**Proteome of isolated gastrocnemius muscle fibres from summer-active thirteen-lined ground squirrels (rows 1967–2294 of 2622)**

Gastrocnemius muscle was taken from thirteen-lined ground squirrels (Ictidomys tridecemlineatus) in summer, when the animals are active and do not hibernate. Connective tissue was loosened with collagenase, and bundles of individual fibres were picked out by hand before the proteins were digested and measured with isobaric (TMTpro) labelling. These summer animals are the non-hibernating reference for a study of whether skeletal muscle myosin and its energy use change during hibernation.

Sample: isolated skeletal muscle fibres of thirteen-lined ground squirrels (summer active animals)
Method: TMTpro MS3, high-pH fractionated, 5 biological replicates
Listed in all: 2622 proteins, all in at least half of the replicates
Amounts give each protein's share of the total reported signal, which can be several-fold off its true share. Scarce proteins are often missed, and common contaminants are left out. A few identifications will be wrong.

Rank	Symbol	Name	Amount (ppm)
1967	CAPG	Capping actin protein, gelsolin like	28
1968	HNRNPA3	Heterogeneous nuclear ribonucleoprotein A3	28
1969	PEX3	Peroxisomal assembly protein PEX3	28
1970	ATP6V0A1	V-type proton ATPase subunit a	28
1971	TRIM3	Tripartite motif containing 3	27
1972	KIF1B	Kinesin family member 1B	27
1973	RAB4A	Ras-related protein Rab-4	27
1974	Hnrnpa0	Heterogeneous nuclear ribonucleoprotein A0	27
1975	ARIH2	RBR-type E3 ubiquitin transferase	27
1976	FADS3	Fatty acid desaturase 3	27
1977	FAM210B	Family with sequence similarity 210 member B	27
1978	AKAP8L	A-kinase anchoring protein 8 like	27
1979	COPG2	Coatomer subunit gamma	27
1980	LOC101959770	glutathione transferase	27
1981	GHDC	GH3 domain containing	27
1982	SESN1	Sestrin 1	27
1983	ADD3	Adducin 3	27
1984	SF3A1	Splicing factor 3a subunit 1	27
1985	MAPK8IP3	Mitogen-activated protein kinase 8 interacting protein 3	27
1986	BST1	ADP-ribosyl cyclase/cyclic ADP-ribose hydrolase	27
1987	RRAS2	RAS related 2	27
1988	MYL4	Myosin light chain 4	27
1989	OVCA2	Esterase OVCA2	27
1990	FSCN1	Fascin	26
1991	DDHD2	DDHD domain containing 2	26
1992	LOC101959979	Alpha-1-antitrypsin-like protein CM55-MS	26
1993	SYNJ2BP	Synaptojanin 2 binding protein	26
1994	SEPTIN11	Septin	26
1995	SUOX	sulfite oxidase	26
1996	RAB9A	RAB9A, member RAS oncogene family	26
1997	SEC31B	SEC31 homolog B, COPII coat complex component	26
1998	BIRC6	Baculoviral IAP repeat containing 6	26
1999	ATP13A1	Endoplasmic reticulum transmembrane helix translocase	26
2000	PPP3CB	Serine/threonine-protein phosphatase	26
2001	TOR1B	Torsin	26
2002	SERPINF1	Serpin family F member 1	26
2003	HPGDS	Hematopoietic prostaglandin D synthase	26
2004	ARMC1	Armadillo repeat-containing protein 1	26
2005	SLC20A2	Phosphate transporter	26
2006	DNAJB12	DnaJ heat shock protein family (Hsp40) member B12	26
2007	LMF1	Lipase maturation factor	26
2008	GPHN	Gephyrin	26
2009	TRIP12	E3 ubiquitin-protein ligase	25
2010	Rasa4b	RAS p21 protein activator 4B	25
2011	SMPD1	Sphingomyelin phosphodiesterase	25
2012	NUDT12	NAD-capped RNA hydrolase NUDT12	25
2013	Pxn	Paxillin	25
2014	APOC3	Apolipoprotein C-III	25
2015	HTRA2	HtrA serine peptidase 2	25
2016	HINT2	Histidine triad nucleotide binding protein 2	25
2017	MIEF2	Mitochondrial elongation factor 2	25
2018	ACSM5	Acyl-CoA synthetase medium chain family member 5	25
2019	CHORDC1	Cysteine and histidine-rich domain-containing protein 1	25
2020	NEXN	Nexilin F-actin binding protein	25
2021	EMC2	ER membrane protein complex subunit 2	25
2022	VARS1	Valine--tRNA ligase	25
2023	CCAR2	Cell cycle and apoptosis regulator 2	25
2024	SHMT2	Serine hydroxymethyltransferase	25
2025	ACSS2	propionate--CoA ligase	25
2026	ATG2B	Autophagy related 2B	25
2027	ABCB10	ATP binding cassette subfamily B member 10	25
2028	ITCH	E3 ubiquitin-protein ligase	25
2029	TOR1AIP2	Torsin-1A-interacting protein 2	25
2030	NSDHL	NAD(P) dependent steroid dehydrogenase-like	25
2031	ADHFE1	Hydroxyacid-oxoacid transhydrogenase, mitochondrial	25
2032	ACSF2	Acyl-CoA synthetase family member 2	24
2033	I3NDT3	40S ribosomal protein S25	24
2034	MTCH1	Mitochondrial carrier 1	24
2035	OSBPL8	Oxysterol-binding protein	24
2036	NDUFAF7	Protein arginine methyltransferase NDUFAF7	24
2037	MAVS	Mitochondrial antiviral signaling protein	24
2038	PHPT1	14 kDa phosphohistidine phosphatase	24
2039	OTULIN	OTU deubiquitinase with linear linkage specificity	24
2040	CMPK1	UMP-CMP kinase	24
2041	GPT	alanine transaminase	24
2042	TEX2	Testis expressed 2	24
2043	EIF6	Eukaryotic translation initiation factor 6	24
2044	TUBG2	Tubulin gamma chain	24
2045	MRPS10	28S ribosomal protein S10, mitochondrial	24
2046	EXOC1	Exocyst complex component 1	24
2047	FSD1L	Fibronectin type III and SPRY domain containing 1 like	24
2048	ARL2	ADP-ribosylation factor-like protein 2	24
2049	SLC12A2	Solute carrier family 12 member 2	24
2050	SNAP29	Synaptosome associated protein 29	24
2051	A0A287DEW2	Nesprin-1	24
2052	MBLAC2	Metallo-beta-lactamase domain containing 2	24
2053	SCCPDH	Saccharopine dehydrogenase (putative)	23
2054	AARS2	Alanine--tRNA ligase	23
2055	THOP1	Thimet oligopeptidase 1	23
2056	MAPK3	Isoform of I3LXI1, Mitogen-activated protein kinase 3	23
2057	CLIC2	Chloride intracellular channel protein	23
2058	ATP1B4	Sodium/potassium-transporting ATPase subunit beta	23
2059	LRRC59	Leucine rich repeat containing 59	23
2060	PPP6C	Serine/threonine-protein phosphatase	23
2061	CENPV	Centromere protein V	23
2062	VWF	von Willebrand factor	23
2063	GNA11	G protein subunit alpha 11	23
2064	PSMD9	26S proteasome non-ATPase regulatory subunit 9	23
2065	SMTNL2	Smoothelin like 2	23
2066	Dkc1	Dyskerin pseudouridine synthase 1	23
2067	YKT6	YKT6 v-SNARE homolog	23
2068	Ehd2	EH domain containing 2	23
2069	SMC3	Structural maintenance of chromosomes protein 3	23
2070	ITPR1	Inositol 1,4,5-trisphosphate receptor	23
2071	PECR	Peroxisomal trans-2-enoyl-CoA reductase	23
2072	ARFIP1	ADP ribosylation factor interacting protein 1	22
2073	MYO6	Unconventional myosin-VI	22
2074	LOC101966592	Cationic trypsin-3	22
2075	DUSP29	Dual specificity protein phosphatase	22
2076	PMM2	Phosphomannomutase	22
2077	GNG2	Guanine nucleotide-binding protein subunit gamma	22
2078	MRPS6	Mitochondrial ribosomal protein S6	22
2079	ABCF2	ATP binding cassette subfamily F member 2	22
2080	SYNPO	Synaptopodin	22
2081	Pnn	Pinin	22
2082	HSPH1	Heat shock protein 105 kDa	22
2083	Timm17a	Mitochondrial import inner membrane translocase subunit TIM17	22
2084	ROCK1	Rho-associated protein kinase	22
2085	ALDH7A1	aldehyde dehydrogenase (NAD(+))	22
2086	SAP18	Histone deacetylase complex subunit SAP18	22
2087	NFU1	NFU1 iron-sulfur cluster scaffold homolog, mitochondrial	22
2088	ARVCF	ARVCF delta catenin family member	22
2089	SERPINC1	Antithrombin-III	22
2090	MASP1	Mannan binding lectin serine peptidase 1	22
2091	EPB41L3	Erythrocyte membrane protein band 4.1 like 3	22
2092	MRC1	Mannose receptor C-type 1	22
2093	DNAJC30	DnaJ heat shock protein family (Hsp40) member C30	22
2094	HDGFL2	HDGF like 2	21
2095	PELO	Protein pelota homolog	21
2096	AKAP8	A-kinase anchoring protein 8	21
2097	TMEM87A	Transmembrane protein 87A	21
2098	Gnpda1	Glucosamine-6-phosphate isomerase	21
2099	Gclm	GCS light chain	21
2100	RBBP7	RB binding protein 7, chromatin remodeling factor	21
2101	A0A287CTS0	Major histocompatibility complex, class I, E	21
2102	UBE2I	SUMO-conjugating enzyme UBC9	21
2103	NEDD8	Ubiquitin-like protein NEDD8	21
2104	AP3B1	AP-3 complex subunit beta	21
2105	HNRNPDL	Heterogeneous nuclear ribonucleoprotein D like	21
2106	MIPEP	Mitochondrial intermediate peptidase	21
2107	NCDN	Neurochondrin	21
2108	UCP3	Uncoupling protein 3	21
2109	PROM1	Prominin 1	21
2110	PLS3	Plastin 3	21
2111	GNPAT	Dihydroxyacetone phosphate acyltransferase	21
2112	MAPKAPK3	non-specific serine/threonine protein kinase	21
2113	EIF3I	Eukaryotic translation initiation factor 3 subunit I	21
2114	OBSL1	Obscurin like cytoskeletal adaptor 1	21
2115	EHBP1L1	EH domain binding protein 1 like 1	20
2116	RDH13	Retinol dehydrogenase 13	20
2117	MPI	Mannose-6-phosphate isomerase	20
2118	GNA13	G protein subunit alpha 13	20
2119	RMND5A	RING-type E3 ubiquitin transferase	20
2120	Gk	glycerol kinase	20
2121	VAMP5	Vesicle associated membrane protein 5	20
2122	TRIM16	Tripartite motif containing 16	20
2123	NRAS	NRAS proto-oncogene, GTPase	20
2124	COL5A2	Collagen type V alpha 2 chain	20
2125	SMPX	Small muscular protein	20
2126	YWHAH	Tyrosine 3-monooxygenase/tryptophan 5-monooxygenase activation protein eta	20
2127	ADSS	Adenylosuccinate synthetase isozyme 2	20
2128	TST	Sulfurtransferase	20
2129	I3LVZ8	Coiled-coil domain containing 30	20
2130	CHMP1A	Charged multivesicular body protein 1A	20
2131	SLC25A30	Solute carrier family 25 member 30	20
2132	Rtca	RNA 3'-terminal-phosphate cyclase (ATP)	20
2133	RAP1B	RAP1B, member of RAS oncogene family	20
2134	CTPS1	CTP synthase	20
2135	LOC101970140	Interferon-induced very large GTPase 1-like	20
2136	TBC1D4	TBC1 domain family member 4	20
2137	EARS2	Probable glutamate--tRNA ligase, mitochondrial	20
2138	CTCF	CCCTC-binding factor	20
2139	Rab6a	RAB6A, member RAS oncogene family	19
2140	SRSF7	Serine and arginine rich splicing factor 7	19
2141	PTPN11	Tyrosine-protein phosphatase non-receptor type	19
2142	RARS2	arginine--tRNA ligase	19
2143	HSPA12A	Heat shock protein family A (Hsp70) member 12A	19
2144	SRP68	Signal recognition particle subunit SRP68	19
2145	SMTN	Isoform of I3M003, Smoothelin	19
2146	LAMTOR5	Ragulator complex protein LAMTOR5	19
2147	CMC4	C-X9-C motif containing 4	19
2148	LOC101969382	Sulfotransferase	19
2149	SNX6	Sorting nexin 6	19
2150	CACNA1C	Voltage-dependent L-type calcium channel subunit alpha	19
2151	HACD3	Very-long-chain (3R)-3-hydroxyacyl-CoA dehydratase	19
2152	QDPR	Quinoid dihydropteridine reductase	19
2153	LIMCH1	LIM and calponin homology domains 1	19
2154	VTI1B	Vesicle transport through interaction with t-SNAREs 1B	19
2155	Pdcl3	Phosducin like 3	19
2156	CLIC5	Chloride intracellular channel protein	19
2157	FBL	Fibrillarin	19
2158	MYL9	Myosin light chain 9	19
2159	PPTC7	Protein phosphatase	19
2160	STARD7	StAR related lipid transfer domain containing 7	19
2161	GOLGA3	Golgin A3	19
2162	MESD	LRP chaperone MESD	19
2163	Dhx15	RNA helicase	19
2164	Dmac2	Distal membrane arm assembly complex 2	19
2165	STX17	Syntaxin 17	19
2166	HINT3	Histidine triad nucleotide binding protein 3	19
2167	STX4	Syntaxin 4	19
2168	TXNDC5	protein disulfide-isomerase	19
2169	Fnta	Farnesyltransferase, CAAX box, alpha	18
2170	CAP1	Adenylyl cyclase-associated protein	18
2171	RINT1	RAD50 interactor 1	18
2172	RHEB	Ras homolog, mTORC1 binding	18
2173	ATPAF2	ATP synthase mitochondrial F1 complex assembly factor 2	18
2174	PTGR3	Zinc binding alcohol dehydrogenase domain containing 2	18
2175	VPS41	Vacuolar protein sorting-associated protein 41 homolog	18
2176	TXNIP	Thioredoxin interacting protein	18
2177	TM9SF3	Transmembrane 9 superfamily member	18
2178	MAGT1	Magnesium transporter 1	18
2179	AKAP12	A-kinase anchoring protein 12	18
2180	AP1B1	AP complex subunit beta	18
2181	NAXE	NAD(P)H-hydrate epimerase	18
2182	TIMM22	Mitochondrial import inner membrane translocase subunit TIM22	18
2183	GABARAP	GABA type A receptor-associated protein	18
2184	SLC25A26	Solute carrier family 25 member 26	18
2185	Hnrnpf	Heterogeneous nuclear ribonucleoprotein F	18
2186	SSRP1	FACT complex subunit SSRP1	18
2187	IVNS1ABP	Influenza virus NS1A binding protein	18
2188	KPNA6	Importin subunit alpha	18
2189	SELENOS	Selenoprotein S	18
2190	GDAP1	Ganglioside induced differentiation associated protein 1	18
2191	A0A287D3D5	T-complex protein 1 subunit alpha	18
2192	DNAJC16	DnaJ homolog subfamily C member 16	17
2193	CD38	ADP-ribosyl cyclase/cyclic ADP-ribose hydrolase	17
2194	AGRN	Agrin	17
2195	ASB4	Ankyrin repeat and SOCS box containing 4	17
2196	GGT5	Gamma-glutamyltransferase 5	17
2197	CSPG4	Chondroitin sulfate proteoglycan 4	17
2198	PPA1	inorganic diphosphatase	17
2199	GCSH	Glycine cleavage system H protein	17
2200	MTM1	Phosphatidylinositol-3,5-bisphosphate 3-phosphatase	17
2201	MTREX	Mtr4 exosome RNA helicase	17
2202	PRKN	E3 ubiquitin-protein ligase parkin	17
2203	RNPEP	Arginyl aminopeptidase	17
2204	A0A287CZ76	Ribosomal protein	17
2205	CLEC3B	C-type lectin domain family 3 member B	17
2206	CP	Ceruloplasmin	17
2207	CLU	Clusterin	17
2208	BCLAF1	BCL2 associated transcription factor 1	17
2209	RPS14	Ribosomal protein S14	17
2210	SBF1	SET binding factor 1	17
2211	CSRP1	Cysteine and glycine rich protein 1	17
2212	POLB	DNA polymerase	17
2213	MTFR1L	Mitochondrial fission regulator	17
2214	OMA1	OMA1 zinc metallopeptidase	17
2215	SLC9A3R2	SLC9A3 regulator 2	17
2216	CBX3	Chromobox 3	16
2217	SYVN1	Synoviolin 1	16
2218	ZER1	Zyg-11 related cell cycle regulator	16
2219	USP39	Ubiquitin specific peptidase 39	16
2220	APEH	Acylamino-acid-releasing enzyme	16
2221	SAAL1	Serum amyloid A like 1	16
2222	HMGA1	High mobility group AT-hook 1	16
2223	TTC38	Tetratricopeptide repeat protein 38	16
2224	PIGX	Phosphatidylinositol-glycan biosynthesis class X protein	16
2225	PLPBP	Pyridoxal phosphate homeostasis protein	16
2226	CYP2U1	Cytochrome P450	16
2227	FBLN5	Fibulin 5	16
2228	MAGOH	Mago homolog, exon junction complex subunit	16
2229	Pabpc1	Polyadenylate-binding protein	16
2230	ABHD5	Abhydrolase domain containing 5	16
2231	SUGT1	SGT1 homolog, MIS12 kinetochore complex assembly cochaperone	16
2232	PNPLA8	Patatin like phospholipase domain containing 8	16
2233	LOC101958632	Mitochondrial import inner membrane translocase subunit TIM23	16
2234	TXN2	Thioredoxin 2	16
2235	LOC101965888	Patr class I histocompatibility antigen, A-2 alpha chain-like	16
2236	LOC101973687	Alpha-amylase	16
2237	DRG2	Developmentally regulated GTP binding protein 2	16
2238	A0A287CZM6	BTB domain-containing protein	16
2239	STOM	Stomatin	16
2240	HSD17B8	Hydroxysteroid 17-beta dehydrogenase 8	16
2241	SERAC1	Serine active site containing 1	16
2242	AP1M1	AP-1 complex subunit mu-1	16
2243	SETD3	protein-histidine N-methyltransferase	16
2244	UCKL1	Uridine-cytidine kinase	16
2245	EIF1AX	Eukaryotic translation initiation factor 4C	16
2246	Dpm1	Dolichol-phosphate mannosyltransferase subunit 1	15
2247	U2SURP	U2 snRNP associated SURP domain containing	15
2248	ARPC1A	Isoform of I3LZ01, Actin-related protein 2/3 complex subunit	15
2249	TM9SF4	Transmembrane 9 superfamily member	15
2250	Polr2c	RNA polymerase II subunit C	15
2251	A0A287CS20	Ribosomal protein L7Ae/L30e/S12e/Gadd45 domain-containing protein	15
2252	SPARCL1	SPARC-like protein 1	15
2253	I3NC62	Secreted glypican-1	15
2254	LMF2	Lipase maturation factor	15
2255	DCAF1	DDB1 and CUL4 associated factor 1	15
2256	Rbmx	RNA binding motif protein X-linked	15
2257	LSM7	LSM7 homolog, U6 small nuclear RNA and mRNA degradation associated	15
2258	MAP1S	Microtubule associated protein 1S	15
2259	FAHD2A	Fumarylacetoacetate hydrolase domain-containing protein 2	15
2260	DYNC1LI1	Dynein light intermediate chain	15
2261	SLC8A3	Solute carrier family 8 member A3	15
2262	CORO1C	Coronin	15
2263	CARHSP1	Calcium regulated heat stable protein 1	14
2264	HPX	Hemopexin	14
2265	CIAO3	Cytosolic iron-sulfur assembly component 3	14
2266	I3NCA9	RanBD1 domain-containing protein	14
2267	LEMD3	LEM domain containing 3	14
2268	TRNT1	tRNA nucleotidyl transferase 1	14
2269	ST3GAL1	ST3 beta-galactoside alpha-2,3-sialyltransferase 1	14
2270	HSPA14	Heat shock 70 kDa protein 14	14
2271	KLC2	Kinesin light chain	14
2272	NUP58	Nucleoporin 58	14
2273	ACTN1	Actinin alpha 1	14
2274	PCYT2	ethanolamine-phosphate cytidylyltransferase	14
2275	CLPP	ATP-dependent Clp protease proteolytic subunit	14
2276	COQ10B	Coenzyme Q10B	14
2277	A0A287D744	RNA transcription, translation and transport factor protein	14
2278	MRPL28	39S ribosomal protein L28, mitochondrial	14
2279	EEFSEC	Eukaryotic elongation factor, selenocysteine-tRNA specific	14
2280	MRPL46	39S ribosomal protein L46, mitochondrial	14
2281	GOLGA4	Golgin A4	14
2282	RBM39	RNA binding motif protein 39	14
2283	UACA	Uveal autoantigen with coiled-coil domains and ankyrin repeats	14
2284	TRIP11	Thyroid hormone receptor interactor 11	14
2285	UBTF	Upstream binding transcription factor	14
2286	BRK1	BRICK1 subunit of SCAR/WAVE actin nucleating complex	14
2287	VAPA	VAMP associated protein A	14
2288	UBAP2L	Ubiquitin associated protein 2 like	14
2289	EIF2B2	Eukaryotic translation initiation factor 2B subunit beta	14
2290	NUDT7	Nudix hydrolase 7	13
2291	SLC12A6	Solute carrier family 12 member 6	13
2292	RANBP10	RAN binding protein 10	13
2293	DPYD	Dihydropyrimidine dehydrogenase	13
2294	CNTFR	Ciliary neurotrophic factor receptor	13